CDC40 (Pre-mRNA-processing factor 17), Homo sapiens [O60508] (entries 1 to 277 of 554)

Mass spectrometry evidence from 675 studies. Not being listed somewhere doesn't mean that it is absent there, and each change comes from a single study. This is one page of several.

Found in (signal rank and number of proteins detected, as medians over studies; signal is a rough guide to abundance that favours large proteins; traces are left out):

- LGG275 astrocytoma cells: rank 370 of 5300 (1 study)
- OCI-Ly1 cells: rank 900 of 7900 (1 study)
- NALM-6 cells: rank 980 of 8100 (1 study)
- Burkitt lymphoma tumor: rank 820 of 4900 (1 study)
- Flp-In T-REx 293 cells: rank 1200 of 8300 (1 study)
- GP2d cells: rank 1100 of 6200 (1 study)
- NCI-H1568 cells: rank 1200 of 7200 (1 study)
- PEO1 cells: rank 1200 of 6300 (1 study)
- LS180 cells: rank 1500 of 11000 (1 study)
- EOL-1 cells: rank 1100 of 5900 (1 study)
- D283 Med cells: rank 1500 of 9600 (1 study)
- head and neck squamous cell carcinoma tumor: rank 1500 of 9200 (1 study)
- B-ALL cells: rank 680 of 1800 (1 study)
- OV231 cells: rank 1400 of 7200 (1 study)
- AML cells: rank 1200 of 5800 (4 studies, 310 to 2900)
- BT-20 cells: rank 1600 of 8100 (1 study)
- fibroblasts (Homo sapiens with Human betaherpesvirus 5): rank 1400 of 6900 (1 study)
- choroid plexus organoids: rank 1400 of 6300 (1 study)
- KM12L4a cells: rank 1400 of 5600 (1 study)
- mammary xenograft tumor (Homo sapiens with Mus musculus): rank 1600 of 8100 (1 study)
- peripheral blood mononuclear cells: rank 1500 of 6100 (4 studies, 1200 to 3800)
- NLF cells: rank 1200 of 3600 (1 study)
- K029A cells: rank 1600 of 6600 (1 study)
- UT-7 cells: rank 1500 of 5900 (1 study)
- T-ALL cells: rank 1700 of 7500 (1 study)
- MM6 cells: rank 1500 of 5900 (1 study)
- NCI-H929 cells: rank 1800 of 8500 (1 study)
- OCI-AML5 cells: rank 1500 of 5900 (1 study)
- JJN-3 cells: rank 1800 of 8400 (1 study)
- CD4+CCR6+ T cells: rank 1500 of 5000 (1 study)
- PL-21 cells: rank 1600 of 5700 (1 study)
- SKM-1 cells: rank 1600 of 6000 (1 study)
- giant cell tumor of bone cells: rank 1800 of 7000 (1 study)
- TIG-3 cells: rank 1700 of 6700 (1 study)
- RC-K8 cells: rank 1900 of 7800 (1 study)
- OCI-AML2 cells: rank 1500 of 5200 (2 studies, 1300 to 1800)
- WaGa cells (Homo sapiens with Merkel cell polyomavirus): rank 1400 of 4200 (1 study)
- ME-1 cells: rank 1600 of 5800 (1 study)
- HL-60 cells: rank 1600 of 5500 (4 studies, 1100 to 2100)
- Mono-Mac-6 cells: rank 1700 of 6000 (1 study)
- ovarian clear cell carcinoma cells: rank 1700 of 6100 (1 study)
- SIG-M5 cells: rank 1700 of 5800 (1 study)
- acute myeloid leukemia cells: rank 1500 of 4300 (1 study)
- AsPC-1 cells: rank 1800 of 6700 (1 study)
- KG-1a cells: rank 1700 of 6000 (1 study)
- KARPAS-45 cells: rank 1300 of 3400 (1 study)
- MOLT-4 cells: rank 1700 of 5600 (2 studies, 1600 to 1700)
- KYSE-270 cells: rank 2000 of 8300 (1 study)
- RS4;11 cells: rank 1700 of 5800 (1 study)
- Ewing sarcoma xenograft tumors (Homo sapiens with Mus musculus): rank 1700 of 5600 (1 study)
- pancreatic cancer cells: rank 1800 of 6300 (3 studies, 1100 to 3000)
- CD4+ T cells: rank 2000 of 7700 (2 studies, 1100 to 2900)
- HPB-ALL cells: rank 1300 of 3200 (1 study)
- HEL92.1.7 cells: rank 1800 of 5800 (1 study)
- SET-2 cells: rank 1800 of 5900 (1 study)
- PLB-985 cells: rank 1800 of 5900 (1 study)
- fibroblasts: rank 2000 of 7300 (3 studies, 1900 to 2400)
- CHP-212 cells: rank 1000 of 1900 (1 study)
- fibroblasts (Homo sapiens with Murine respirovirus): rank 2000 of 7300 (1 study)
- U937 cells: rank 1800 of 5800 (5 studies, 1000 to 2900)
- mobilized peripheral blood CD34+ cells: rank 2200 of 8300 (1 study)
- Jurkat cells: rank 1900 of 6200 (17 studies, middle half 1600 to 2200)
- KM12 cells: rank 1800 of 5500 (2 studies, 1400 to 2100)
- Kasumi-1 cells: rank 1700 of 5200 (2 studies, 1600 to 1900)
- SU.86.86 cells: rank 2100 of 7900 (1 study)
- ML-2 cells: rank 1800 of 5800 (1 study)
- HaCaT cells (Homo sapiens with Human alphaherpesvirus 1): rank 1800 of 5800 (1 study)
- 1321N1 cells: rank 2500 of 11000 (1 study)
- proximal tubular epithelial cells: rank 1900 of 6400 (1 study)
- OV81.2 cells: rank 2100 of 7200 (1 study)
- osteosarcoma cells: rank 2100 of 7100 (1 study)
- ARPE-19 cells: rank 2300 of 8300 (1 study)
- RKO cells: rank 2100 of 7000 (5 studies, 1200 to 3100)
- KG-1 cells: rank 2000 of 6000 (1 study)
- leukemic stem/progenitor cells: rank 2200 of 7800 (1 study)
- Mast97 cells: rank 2400 of 8700 (1 study)
- TEX cells: rank 2100 of 6800 (1 study)
- naive T cells: rank 1900 of 5400 (1 study)
- HFFF2 cells (Homo sapiens with Human betaherpesvirus 5): rank 2100 of 6800 (1 study)
- ALL-SIL cells: rank 1500 of 3300 (1 study)
- N/TERT-1 keratinocytes: rank 2100 of 6900 (1 study)
- MOLM-13 cells: rank 1800 of 4800 (4 studies, 680 to 3300)
- SD-1 cells: rank 2000 of 5700 (1 study)
- T-REx-293 cells: rank 2200 of 7100 (2 studies, 1800 to 2500)
- bone marrow mesenchymal stem cells: rank 2200 of 7100 (1 study)
- THP-1 macrophages (Homo sapiens with Vaccinia virus): rank 2200 of 7200 (1 study)
- MAST109 cells: rank 2400 of 8700 (1 study)
- peripheral blood AML blasts: rank 2000 of 5500 (1 study)
- P12-ICHIKAWA cells: rank 1500 of 3300 (1 study)
- MOLT-16 cells: rank 1500 of 3400 (1 study)
- 1411H cells: rank 1200 of 2100 (1 study)
- MD55A3 cells: rank 2300 of 7700 (1 study)
- SNU-C5 cells (Homo sapiens with Escherichia coli): rank 2500 of 9100 (1 study)
- SK-MEL-28 cells: rank 2800 of 11000 (1 study)
- Calu-3 cells (Homo sapiens with Severe acute respiratory syndrome coronavirus 2): rank 2300 of 7400 (3 studies, 2300 to 2800)
- embryonic stem cells: rank 2300 of 7200 (5 studies, 1600 to 3500)
- THP-1 cells: rank 2100 of 5900 (12 studies, middle half 1400 to 2300)
- induced pluripotent stem cells: rank 2400 of 7700 (14 studies, middle half 2200 to 3000)
- SCaBER cells: rank 2000 of 5400 (1 study)
- iPSC-derived neural cells: rank 2500 of 8300 (1 study)
- U1 cells (Homo sapiens with Human immunodeficiency virus 1): rank 2200 of 6400 (1 study)
- SUM159PT cells: rank 2100 of 6000 (4 studies, 1400 to 3500)
- Merkel cell carcinoma xenograft tumor (Homo sapiens with Mus musculus): rank 2800 of 11000 (1 study)
- RCC4 cells: rank 2200 of 6300 (1 study)
- renal proximal tubular epithelial cells: rank 2400 of 7500 (1 study)
- A673 cells: rank 2100 of 5900 (2 studies, 2100 to 2200)
- KBM-7 cells: rank 2400 of 7500 (1 study)
- QBI-293 cells: rank 2300 of 7000 (1 study)
- BT-549 cells: rank 2300 of 7000 (3 studies, 490 to 3000)
- 293T cells: rank 2400 of 7600 (1 study)
- Huh7 cells (Homo sapiens with Severe acute respiratory syndrome coronavirus 2): rank 2400 of 7600 (1 study)
- 293T cells (Homo sapiens with Severe acute respiratory syndrome coronavirus 2): rank 2400 of 7600 (1 study)
- memory T cells: rank 2100 of 5500 (1 study)
- NBL-S cells: rank 1700 of 3900 (1 study)
- SH-SY5Y cells: rank 2400 of 7500 (12 studies, middle half 1900 to 3000)
- HEK293 cells: rank 2300 of 6900 (33 studies, middle half 2000 to 2700)
- iPSC-derived cardiomyocytes: rank 2600 of 8600 (2 studies, 2200 to 3100)
- OCI-AML3 cells: rank 1900 of 4300 (3 studies, 1500 to 2200)
- peripheral blood leukemia cells: rank 2100 of 5600 (3 studies, 2100 to 2400)
- LP-1 cells: rank 2600 of 8100 (1 study)
- VM-Cub-1 cells: rank 1400 of 2400 (1 study)
- NB4 cells: rank 2000 of 4900 (2 studies, 1800 to 2200)
- SNU-C5 cells: rank 2500 of 8000 (1 study)
- Flp-In 293 cells: rank 2500 of 7700 (1 study)
- DAOY cells: rank 2400 of 7000 (1 study)
- CD34+ hematopoietic stem/progenitor cells: rank 2400 of 7000 (1 study)
- urothelial cells: rank 2500 of 7500 (1 study)
- HFFF2 cells: rank 2400 of 6700 (1 study)
- HCT116 cells: rank 2200 of 6000 (23 studies, middle half 1900 to 2700)
- renal proximal tubular epithelial cells (Homo sapiens with BK polyomavirus): rank 2500 of 7500 (1 study)
- peripheral blood leukocytes: rank 1800 of 4100 (1 study)
- HSB-2 cells: rank 1700 of 3300 (1 study)
- Ramos cells: rank 2200 of 5500 (4 studies, 1800 to 4700)
- urothelial cells (Homo sapiens with BK polyomavirus): rank 2500 of 7500 (1 study)
- MCF7 cells: rank 2300 of 6400 (18 studies, middle half 1700 to 2900)
- Calu-3 cells: rank 2500 of 7400 (2 studies, 2500 to 2600)
- C-28/I2 cells: rank 1800 of 3800 (1 study)
- MDA-MB-468 cells: rank 2300 of 6200 (4 studies, 2100 to 2700)
- T2 cells: rank 2000 of 4700 (1 study)
- CD8+ CAR-T cells: rank 2400 of 6400 (1 study)
- HFFF-TERT fibroblasts (Homo sapiens with Human betaherpesvirus 5): rank 2500 of 7000 (2 studies, 1600 to 3300)
- MIA PaCa-2 cells: rank 2300 of 6100 (7 studies, 1600 to 3100)
- OPM-2 cells: rank 2700 of 8100 (1 study)
- LM2 cells: rank 2500 of 7100 (1 study)
- PeTa cells: rank 1800 of 3700 (1 study)
- SEM cells: rank 2700 of 8100 (1 study)
- OVCAR-3 cells: rank 2800 of 8700 (2 studies, 1500 to 4100)
- 1BR3-hTERT cells: rank 2600 of 7400 (1 study)
- low-density neutrophils: rank 1700 of 3200 (1 study)
- Huh7 cells (Homo sapiens with MERS coronavirus): rank 2500 of 6900 (1 study)
- HD-MB03 cells: rank 2000 of 4300 (2 studies, 1700 to 2300)
- osteoblasts: rank 2600 of 7100 (1 study)
- HMC3 cells: rank 2800 of 8100 (2 studies, 2700 to 2800)
- brain organoids (Homo sapiens with Oropouche virus): rank 2200 of 5200 (1 study)
- monocytes: rank 1900 of 3900 (1 study)
- iPSC-derived endothelial cells: rank 2600 of 6700 (1 study)
- KCNR cells: rank 2900 of 8700 (1 study)
- SK-N-BE(2) cells: rank 2300 of 5600 (1 study)
- Huh7 cells: rank 2700 of 7400 (9 studies, middle half 2400 to 3100)
- AML blasts: rank 2400 of 5800 (2 studies, 2000 to 2700)
- iPSC-derived microglia: rank 2600 of 6700 (2 studies, 1400 to 3800)
- CCRF-CEM cells: rank 1900 of 3600 (1 study)
- CD4+ CAR-T cells: rank 2300 of 5100 (1 study)
- medulloblastoma tumor: rank 2900 of 8300 (1 study)
- iPSC-derived neuronal cells: rank 2800 of 7600 (1 study)
- LNCaP AI cells: rank 2600 of 6700 (1 study)
- SNU-423 cells: rank 2600 of 6600 (1 study)
- IGROV1 cells: rank 2300 of 5200 (1 study)
- medulloblastoma: rank 2800 of 7700 (2 studies)
- HT-29 cells: rank 2700 of 7100 (6 studies, 1400 to 3700)
- chronic lymphocytic leukemia cells: rank 2000 of 3800 (3 studies, 1400 to 2000)
- HaCaT cells: rank 3000 of 8400 (3 studies, 1900 to 4000)
- umbilical vein endothelial cells: rank 2500 of 5900 (2 studies, 1400 to 3600)
- iPS cells: rank 2100 of 4300 (3 studies, 2000 to 3800)
- HEK293T cells: rank 2400 of 5700 (35 studies, middle half 2000 to 2700)
- HAP1 cells: rank 2700 of 7100 (10 studies, middle half 2100 to 3100)
- COR-L24 cells: rank 3000 of 8500 (1 study)
- cervical squamous cell carcinoma cells: rank 2600 of 6300 (1 study)
- A549 cells (Homo sapiens with Human adenovirus C serotype 5): rank 2400 of 5600 (1 study)
- TT cells: rank 2900 of 8100 (1 study)
- Huh7 cells (Homo sapiens with SARS coronavirus): rank 2600 of 6500 (1 study)
- A549 cells (Homo sapiens with Simian adenovirus Y25 with Severe acute respiratory syndrome coronavirus 2): rank 2600 of 6400 (1 study)
- Caco-2 cells: rank 2500 of 5800 (2 studies, 2200 to 2800)
- embryoid bodies: rank 2800 of 7200 (1 study)
- BE(2)-C cells: rank 2400 of 5400 (2 studies, 2100 to 2800)
- CD3+ T cells: rank 1800 of 3100 (1 study)
- tumor pericytes: rank 2500 of 5600 (1 study)
- BLM cells: rank 2900 of 7700 (1 study)
- SW480 and SW620 cells: rank 2000 of 3700 (1 study)
- kidney organoids: rank 2200 of 4200 (1 study)
- Ishikawa cells: rank 2800 of 6800 (1 study)
- cultured breast cell line: rank 2800 of 6900 (1 study)
- LUHMES cells: rank 2300 of 4700 (2 studies, 1700 to 3000)
- SK-N-BE(2)-C cells: rank 2300 of 4700 (1 study)
- HEK293 Flp-In cells: rank 3100 of 8400 (1 study)
- neural progenitor cells: rank 2900 of 7300 (3 studies, 2600 to 3400)
- A2780 cells: rank 2900 of 7300 (3 studies, 1900 to 3200)
- SK-BR-3 cells: rank 2500 of 5600 (1 study)
- RH36 cells: rank 2200 of 4300 (1 study)
- BT-474 cells: rank 3000 of 7700 (2 studies, 2400 to 3600)
- thymus: rank 1900 of 3100 (1 study)
- HT-1080 cells: rank 2400 of 5000 (5 studies, 1600 to 3300)
- MDA-MB-231-LM2 cells: rank 2600 of 5600 (1 study)
- SK-N-BE(2) cells (Homo sapiens with Human alphaherpesvirus 3): rank 2600 of 5600 (1 study)
- colorectal cancer organoids: rank 2700 of 6300 (2 studies, 2000 to 3500)
- T24 cells: rank 3000 of 7700 (2 studies, 2200 to 3900)
- A549-hACE2 cells (Homo sapiens with Severe acute respiratory syndrome coronavirus 2): rank 2800 of 6700 (1 study)
- vertebra bone marrow: rank 2600 of 5400 (1 study)
- ES-2 cells: rank 2400 of 4800 (1 study)
- HMy2.C1R cells: rank 3100 of 7700 (1 study)
- skin tumor: rank 2800 of 6500 (1 study)
- cardiac organoids: rank 2800 of 6600 (1 study)
- A549 cells: rank 3000 of 7300 (15 studies, middle half 2400 to 3900)
- UM-UC-3 cells: rank 2200 of 4100 (2 studies, 2100 to 2400)
- iPSC-derived retinal pigment epithelium: rank 3000 of 7600 (1 study)
- MEG-01 cells: rank 3000 of 7300 (2 studies, 2700 to 3300)
- naive pluripotent stem cells: rank 2300 of 4300 (1 study)
- gastric cancer cell lines: rank 3000 of 7500 (1 study)
- regulatory T cells: rank 2000 of 3100 (1 study)
- iPSC-derived podocytes: rank 2100 of 3400 (1 study)
- NCI-H660 cells: rank 3400 of 9500 (1 study)
- A549-hACE2 cells: rank 2900 of 6700 (1 study)
- prostate cancer cells: rank 3200 of 8400 (2 studies, 2600 to 3900)
- colon organoids: rank 3100 of 7500 (1 study)
- A431 cells: rank 3200 of 8000 (2 studies, 3000 to 3300)
- foreskin fibroblasts: rank 3000 of 7200 (1 study)
- trophectoderm-like cells: rank 3300 of 8600 (1 study)
- JHOC-5 cells: rank 3000 of 6900 (2 studies, 2700 to 3200)
- MM.1S cells: rank 2700 of 5600 (8 studies, middle half 2100 to 3000)
- spleen: rank 2000 of 3200 (1 study)
- A375 cells: rank 2800 of 6200 (8 studies, middle half 2400 to 3900)
- 22Rv1 cells: rank 2600 of 5100 (8 studies, middle half 1800 to 3000)
- RD cells: rank 3100 of 7700 (2 studies, 2800 to 3500)
- WM239A cells: rank 3000 of 7200 (1 study)
- LS1034 cells: rank 3200 of 7900 (1 study)
- GAMG cells: rank 3000 of 7000 (2 studies, 2700 to 3300)
- iPSC-derived cardiac cells: rank 3000 of 6800 (1 study)
- MDA-MB-231 cells: rank 2700 of 5600 (18 studies, middle half 2300 to 3500)
- cancer-associated fibroblasts: rank 3000 of 6700 (2 studies, 2600 to 3300)
- A1847 cells: rank 2400 of 4400 (1 study)
- A549 cells (Homo sapiens with Influenza A virus): rank 3400 of 8800 (2 studies, 2400 to 4400)
- K562 cells: rank 3000 of 6900 (17 studies, middle half 1900 to 3400)
- LS174T cells: rank 2500 of 4700 (2 studies, 2300 to 2700)
- pluripotent stem cells: rank 2700 of 5600 (1 study)
- Hep3B2.1-7 cells: rank 3000 of 6600 (1 study)
- BxPC-3 cells: rank 2100 of 3400 (2 studies)
- tonsil: rank 2600 of 5000 (1 study)
- U2OS cells: rank 3000 of 6700 (11 studies, middle half 2400 to 3200)
- stem cell-derived cerebral organoids: rank 2700 of 5600 (1 study)
- VCaP cells: rank 3100 of 7100 (1 study)
- SK-MEL-147 cells: rank 3300 of 8000 (1 study)
- NB1 cells: rank 3400 of 8300 (2 studies, 2800 to 3900)
- monocyte-derived macrophages: rank 2800 of 5700 (4 studies, 500 to 3700)
- MO3.13 cells: rank 2100 of 3200 (1 study)
- T cells: rank 2500 of 4600 (4 studies, 2100 to 2900)
- SK-MEL-2 cells: rank 3000 of 6600 (1 study)
- DLD-1 cells: rank 2800 of 5600 (6 studies, 1200 to 3700)
- brain: rank 3000 of 6300 (1 study)
- craniopharyngioma: rank 2200 of 3600 (1 study)
- MelJuSo cells: rank 3100 of 6700 (1 study)
- MEL202 R625G-DEG cells: rank 3300 of 7900 (1 study)
- THP-1 macrophages: rank 2800 of 5500 (4 studies, 2200 to 3200)
- HPAC cells: rank 3000 of 6100 (1 study)
- conventional CD4+ T cells: rank 2100 of 3000 (1 study)
- luminal progenitor cells: rank 2900 of 5800 (1 study)
- intermediate monocytes: rank 2400 of 4100 (1 study)
- lentoid bodies: rank 3500 of 8700 (1 study)
- urothelial tumoroids: rank 2300 of 3800 (1 study)
- HepG2 cells: rank 3200 of 7200 (15 studies, middle half 2300 to 3700)
- HEK293T cells (Homo sapiens with Severe acute respiratory syndrome coronavirus 2): rank 2800 of 5200 (1 study)
- HPNE cells: rank 2700 of 4900 (1 study)
- PSN1 cells: rank 3600 of 8900 (1 study)
- LNCaP cells: rank 3100 of 6500 (4 studies, 2300 to 3500)
- SW1463 cells: rank 3500 of 8600 (1 study)
- lung adenocarcinoma cells: rank 3200 of 7100 (2 studies, 1500 to 5000)
- Caco-2 cells (Homo sapiens with Severe acute respiratory syndrome coronavirus 2): rank 2800 of 5200 (3 studies, 2000 to 3100)
- glioma stem cells: rank 3600 of 8500 (2 studies, 3200 to 3900)